# Esyt1 Extended synaptotagmin-1, Mus musculus (entries 1 to 234 of 469)

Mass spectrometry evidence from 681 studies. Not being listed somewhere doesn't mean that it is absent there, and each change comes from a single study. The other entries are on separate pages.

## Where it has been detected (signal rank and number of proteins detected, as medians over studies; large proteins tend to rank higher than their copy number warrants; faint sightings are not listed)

• bone marrow-derived dendritic cells (Mus musculus with Murine coronavirus)  no. 59 of 2600 (1 study)
• dendritic cells  no. 28 of 560 (1 study)
• alveolar macrophages  no. 76 of 4000 (1 study)
• peritoneal mast cells  no. 89 of 4700 (1 study)
• spleen B cells  no. 110 of 5900 (2 studies, 100 to 110)
• preosteoclasts  no. 110 of 5600 (1 study)
• blood basophils  no. 93 of 3700 (1 study)
• bone marrow monocytes  no. 100 of 4100 (1 study)
• naive CD4+ T cells  no. 100 of 3500 (4 studies, 45 to 240)
• bone marrow inflammatory monocytes  no. 140 of 6700 (1 study)
• hepatocellular carcinoma tumor  no. 62 of 1100 (1 study)
• AML cells  no. 160 of 5600 (1 study)
• cytotoxic T cells  no. 180 of 6600 (5 studies, 160 to 260)
• activated CD4+ T cells  no. 150 of 4600 (2 studies)
• natural killer cells  no. 160 of 4600 (2 studies, 130 to 200)
• visceral adipose tissue  no. 200 of 6300 (2 studies)
• T-cell blasts  no. 170 of 4100 (1 study)
• gonadal white adipocytes  no. 240 of 7600 (1 study)
• bone marrow-derived dendritic cells  no. 150 of 2900 (2 studies, 58 to 240)
• subcutaneous adipose tissue  no. 230 of 6200 (2 studies, 220 to 230)
• epididymal white adipose tissue  no. 200 of 4800 (5 studies, 94 to 480)
• pulmonary artery smooth muscle cells  no. 140 of 2200 (1 study)
• bone marrow-derived macrophages  no. 180 of 3600 (13 studies, middle half 120 to 300)
• lymph node fibroblastic reticular cells  no. 160 of 2800 (1 study)
• macrophages  no. 230 of 5500 (2 studies, 51 to 400)
• Th2 cells  no. 260 of 7200 (2 studies, 72 to 450)
• spinal cord macrophages  no. 280 of 8400 (1 study)
• lineage-negative bone marrow cells  no. 200 of 4000 (1 study)
• activated B cells  no. 290 of 7800 (2 studies, 180 to 400)
• brain endothelial cells  no. 190 of 3100 (7 studies, 20 to 460)
• B cells  no. 270 of 6000 (3 studies, 140 to 340)
• dorsal root ganglion macrophages  no. 150 of 1900 (1 study)
• Th17 cells  no. 230 of 4600 (2 studies, 200 to 260)
• bone marrow pro/pre-B cells  no. 220 of 4200 (1 study)
• glomeruli  no. 340 of 9700 (1 study)
• naive CD8+ T cells  no. 240 of 4700 (2 studies, 140 to 340)
• mesangial cells  no. 210 of 3500 (1 study)
• pericytes  no. 250 of 5000 (1 study)
• glomerular endothelial cells  no. 230 of 4000 (1 study)
• forebrain  no. 340 of 7600 (1 study)
• γδT17 cells  no. 310 of 6100 (1 study)
• liver-recruited macrophages  no. 280 of 4600 (1 study)
• aortic root  no. 210 of 2400 (1 study)
• lung fibroblasts  no. 360 of 7100 (1 study)
• synovial fluid cells  no. 240 of 3100 (1 study)
• cerebral microvessels  no. 210 of 2300 (1 study)
• T cells  no. 310 of 5100 (4 studies, 190 to 450)
• CD4+ T cells  no. 350 of 6100 (9 studies, middle half 320 to 490)
• liver endothelial cells  no. 290 of 4100 (1 study)
• monocytic MDSCs  no. 200 of 1900 (1 study)
• mast cells  no. 380 of 6600 (1 study)
• middle cerebral artery  no. 160 of 1100 (1 study)
• gonadal adipose tissue  no. 400 of 6400 (1 study)
• CD8+ T cells  no. 410 of 6500 (15 studies, middle half 320 to 480)
• spleen  no. 410 of 6300 (12 studies, middle half 250 to 710)
• kidney glomerulus  no. 480 of 8800 (1 study)
• bEnd.3 cells  no. 380 of 5300 (2 studies, 370 to 390)
• podocytes  no. 380 of 5500 (2 studies, 250 to 520)
• lung neutrophils  no. 340 of 4000 (2 studies, 220 to 460)
• thoracic aorta  no. 360 of 4400 (2 studies, 320 to 400)
• MutuDC cells  no. 460 of 6400 (1 study)
• peritoneal exudate cells  no. 400 of 4700 (1 study)
• primary myoblasts  no. 410 of 5000 (2 studies, 240 to 590)
• gonadal white adipose tissue  no. 190 of 1000 (1 study)
• induced regulatory T cells  no. 360 of 3800 (1 study)
• subcutaneous white adipose tissue  no. 470 of 6100 (3 studies, 230 to 530)
• circle of Willis  no. 380 of 4000 (1 study)
• TtT/GF cells  no. 270 of 2000 (1 study)
• proximal colon  no. 470 of 5900 (1 study)
• cardiac endothelial cells  no. 280 of 2100 (1 study)
• superior mesenteric artery  no. 300 of 2400 (1 study)
• intestinal smooth muscle  no. 190 of 960 (1 study)
• bone marrow-derived macrophages (Mus musculus with Mycobacterium avium)  no. 290 of 2100 (1 study)
• Ba/F3 cells  no. 440 of 4900 (3 studies, 400 to 840)
• lymph node T cells  no. 530 of 7000 (1 study)
• small mesenteric artery  no. 210 of 1100 (1 study)
• marginal zone B cells  no. 440 of 4900 (1 study)
• blood myeloid cells  no. 490 of 6000 (1 study)
• splenic marginal zone B cells  no. 440 of 4900 (1 study)
• activated T cells  no. 310 of 2300 (1 study)
• C2C12 cells  no. 510 of 6100 (2 studies, 460 to 550)
• bone marrow neutrophils  no. 400 of 3700 (4 studies, 73 to 540)
• aorta  no. 350 of 2800 (6 studies, 300 to 540)
• fibroblasts  no. 540 of 6400 (2 studies, 260 to 810)
• splenic CD4+ T cells  no. 280 of 1700 (1 study)
• cortical thymic epithelial cells  no. 370 of 2900 (1 study)
• forepaw  no. 410 of 3500 (1 study)
• back skin dermis  no. 300 of 1900 (1 study)
• distal colon  no. 540 of 6000 (1 study)
• lung tumor  no. 490 of 5000 (2 studies, 340 to 640)
• skin fibroblasts  no. 520 of 5400 (1 study)
• Hoxb8-derived macrophages  no. 520 of 5100 (2 studies, 180 to 850)
• cultured microglia  no. 610 of 7000 (1 study)
• dorsal root ganglion  no. 650 of 7900 (3 studies, 520 to 940)
• granulosa cells  no. 420 of 3200 (1 study)
• colon epithelium (Mus musculus with Citrobacter rodentium)  no. 590 of 6300 (1 study)
• lung  no. 550 of 5400 (20 studies, middle half 400 to 690)
• pancreatic islets  no. 570 of 5700 (6 studies, 360 to 860)
• NSC-34 cells  no. 610 of 6300 (1 study)
• activated splenocytes  no. 540 of 5000 (1 study)
• back skin  no. 460 of 3600 (1 study)
• Hoxb8-derived neutrophils  no. 500 of 3900 (1 study)
• aortic arch  no. 360 of 1900 (2 studies, 130 to 580)
• diaphragm  no. 650 of 6100 (1 study)
• tendon  no. 450 of 3000 (2 studies, 390 to 510)
• lung endothelial cells  no. 250 of 900 (1 study)
• ear dermis  no. 370 of 2000 (1 study)
• Hoxb8-FL cells  no. 440 of 2600 (1 study)
• cecum  no. 560 of 4200 (1 study)
• hematopoietic stem cells  no. 630 of 5100 (2 studies, 580 to 670)
• KPK cells  no. 530 of 3700 (1 study)
• thymus  no. 780 of 7800 (3 studies, 420 to 1100)
• calvaria  no. 600 of 4600 (1 study)
• liver sinusoidal endothelial cells  no. 720 of 6500 (1 study)
• muscle stem cells  no. 680 of 5900 (2 studies, 330 to 1000)
• forearm bone  no. 740 of 6400 (1 study)
• cortical astrocytes  no. 750 of 6500 (1 study)
• adipose tissue  no. 770 of 6500 (1 study)
• embryo head  no. 820 of 7400 (1 study)
• hematopoietic progenitor cells  no. 790 of 6600 (1 study)
• pelvis  no. 770 of 6100 (1 study)
• C2C12 myotubes  no. 610 of 3700 (4 studies, 440 to 800)
• heart endothelial cells  no. 290 of 820 (1 study)
• spleen T cells  no. 590 of 3300 (1 study)
• RAW264.7 cells (Mus musculus with Streptococcus suis)  no. 540 of 2800 (1 study)
• peritoneal macrophages  no. 850 of 6800 (1 study)
• MIN6 cells  no. 770 of 5600 (2 studies, 320 to 1200)
• femur  no. 850 of 6200 (1 study)
• preMegE bone marrow progenitors  no. 700 of 4200 (1 study)
• colon epithelial cells  no. 750 of 4700 (5 studies, 680 to 890)
• embryonic fibroblasts  no. 780 of 5000 (25 studies, middle half 630 to 1400)
• intestinal crypt (Paneth cell-enriched)  no. 350 of 1000 (1 study)
• bone marrow  no. 570 of 2600 (5 studies, 430 to 1100)
• pre-B cells  no. 610 of 3000 (2 studies, 390 to 830)
• skeletal muscle endothelial cells  no. 320 of 810 (1 study)
• muscle satellite cells  no. 610 of 2700 (1 study)
• colon  no. 680 of 3300 (12 studies, middle half 530 to 970)
• IMG microglial cells  no. 1000 of 7700 (2 studies, 1000 to 1100)
• colon (Mus musculus with Citrobacter rodentium)  no. 820 of 4700 (1 study)
• preCFU-E bone marrow progenitors  no. 800 of 4400 (1 study)
• leukemia stem cells  no. 950 of 6100 (2 studies, 780 to 1100)
• blood progenitor cells  no. 1100 of 8300 (1 study)
• sublingual gland  no. 760 of 3900 (1 study)
• CLU177 cells  no. 790 of 4100 (1 study)
• alveolar type 2 cells  no. 760 of 3700 (1 study)
• brown adipose tissue  no. 830 of 4300 (11 studies, middle half 560 to 960)
• germinal vesicle oocytes  no. 770 of 3800 (2 studies, 760 to 790)
• N9 microglia  no. 1000 of 6300 (1 study)
• late 2-cell embryo  no. 920 of 5200 (2 studies, 870 to 960)
• osteoclasts  no. 750 of 3400 (1 study)
• MII oocytes  no. 930 of 5200 (3 studies, 770 to 1200)
• late 1-cell embryo  no. 940 of 5200 (2 studies, 880 to 1000)
• mIMCD-3 cells  no. 940 of 5100 (2 studies, 250 to 1600)
• mini-oocytes  no. 1000 of 6000 (1 study)
• stomach  no. 1200 of 7700 (3 studies, 1100 to 1400)
• Neuro-2a cells  no. 970 of 5200 (4 studies, 800 to 1200)
• sciatic nerve  no. 1000 of 5500 (6 studies, 300 to 1600)
• paw skin  no. 1200 of 6900 (2 studies, 1100 to 1200)
• cecal submucosal edema  no. 640 of 2100 (1 study)
• RAW264.7 cells  no. 1000 of 4900 (5 studies, 79 to 1400)
• heart left ventricle  no. 980 of 4600 (4 studies, 440 to 1800)
• Hoxb8 progenitor cells  no. 990 of 4800 (1 study)
• BV-2 cells  no. 1100 of 6000 (5 studies, 840 to 2200)
• KP-1 cells  no. 880 of 3600 (1 study)
• MEF cells  no. 1100 of 5100 (1 study)
• kidney abscess (Mus musculus with Staphylococcus aureus)  no. 700 of 2100 (1 study)
• splenic red pulp macrophages  no. 1200 of 6400 (1 study)
• large intestine  no. 1300 of 7300 (1 study)
• submandibular gland  no. 960 of 3900 (1 study)
• GT1-7 cells  no. 940 of 3700 (1 study)
• pancreas  no. 1400 of 7400 (2 studies, 780 to 1900)
• hepatocytes  no. 1300 of 6600 (3 studies, 1200 to 2000)
• glomerulus  no. 1000 of 4200 (5 studies, 670 to 1300)
• nucleus pulposus  no. 1100 of 4300 (1 study)
• ileum  no. 650 of 1600 (3 studies, 580 to 820)
• triceps brachii muscle  no. 740 of 2000 (1 study)
• sperm  no. 1100 of 4600 (2 studies, 570 to 1700)
• MH22a cells  no. 1300 of 6300 (1 study)
• kidney (Mus musculus with Mouse kidney parvovirus)  no. 780 of 2100 (1 study)
• right atrium  no. 1300 of 5500 (2 studies, 1200 to 1300)
• jejunum  no. 1300 of 5400 (3 studies, 1000 to 1700)
• calvarial osteoblasts  no. 1200 of 4800 (1 study)
• spermatogonia  no. 1500 of 7300 (1 study)
• LM3 cells  no. 1300 of 5800 (1 study)
• cardiac outflow tract  no. 1400 of 6200 (1 study)
• iKras PDAC cells  no. 1300 of 5100 (1 study)
• LSK hematopoietic stem and progenitor cells  no. 700 of 1500 (1 study)
• hepatoma cells  no. 1700 of 8600 (1 study)
• intestine  no. 1400 of 6000 (4 studies, 700 to 3100)
• 1-cell embryo  no. 800 of 2000 (2 studies, 740 to 870)
• 4-cell embryo  no. 820 of 2000 (3 studies, 810 to 900)
• astrocytes  no. 1500 of 6800 (2 studies, 890 to 2100)
• intestinal villus  no. 590 of 1000 (1 study)
• 2-cell embryo  no. 790 of 1800 (2 studies, 750 to 840)
• skin  no. 960 of 2600 (4 studies, 580 to 1300)
• tenocytes  no. 1500 of 6200 (1 study)
• left atrium  no. 1400 of 5300 (2 studies, 1200 to 1500)
• reprogrammed hepatocytes  no. 1200 of 3800 (1 study)
• cardiomyocytes  no. 1200 of 3900 (2 studies, 1100 to 1400)
• E0771 cells  no. 1500 of 6000 (1 study)
• metaphase II oocytes  no. 800 of 1600 (1 study)
• muscle  no. 1200 of 3500 (2 studies, 500 to 1800)
• type II pneumocytes  no. 790 of 1600 (1 study)
• ovary  no. 1600 of 6900 (2 studies, 910 to 2400)
• soleus muscle  no. 1300 of 4500 (6 studies, 1200 to 1900)
• microglia  no. 1500 of 5600 (10 studies, middle half 1000 to 1600)
• full-grown oocytes  no. 1100 of 3200 (2 studies, 980 to 1300)
• peripheral nerve  no. 1100 of 2900 (1 study)
• immortalized macrophages  no. 1400 of 4900 (1 study)
• kidney medullary cells  no. 1300 of 4200 (1 study)
• cortical GFP-negative cells  no. 1300 of 3900 (2 studies, 710 to 1900)
• NIH-3T3 cells  no. 1500 of 4900 (7 studies, 1000 to 2600)
• intestinal crypts  no. 1300 of 3800 (2 studies, 620 to 2000)
• ileum (Mus musculus with Schistosoma mansoni)  no. 700 of 1100 (1 study)
• trachea  no. 760 of 1300 (1 study)
• skeletal muscle  no. 1300 of 3500 (14 studies, middle half 860 to 1700)
• spinal cord  no. 1200 of 3300 (5 studies, 340 to 2000)
• 8-cell embryo  no. 950 of 1900 (4 studies, 760 to 1200)
• muscle-tendon junction  no. 1300 of 3400 (1 study)
• oocytes  no. 1000 of 2000 (7 studies, 570 to 3600)
• NCU10K cells  no. 1300 of 3600 (1 study)
• lung adenocarcinoma cells  no. 1700 of 5500 (1 study)
• reticulocytes  no. 1000 of 2000 (1 study)
• thalamus  no. 2100 of 8800 (1 study)
• blastocyst  no. 1500 of 4300 (4 studies, 1200 to 2000)
• small cell lung cancer cells  no. 1700 of 5700 (1 study)
• prostate  no. 1300 of 3100 (2 studies, 1200 to 1300)
• tail tendon  no. 1100 of 2300 (1 study)
• heart  no. 1500 of 4300 (26 studies, middle half 1100 to 1800)
• abscess interface (Mus musculus with Staphylococcus aureus)  no. 1100 of 2200 (1 study)
• ML-1 cells  no. 2000 of 7000 (1 study)
• LLC cells  no. 1800 of 5500 (1 study)
• small intestine epithelium  no. 1600 of 4200 (2 studies, 1400 to 1700)
• immortalized bone marrow-derived macrophages  no. 1700 of 5100 (3 studies, 910 to 2700)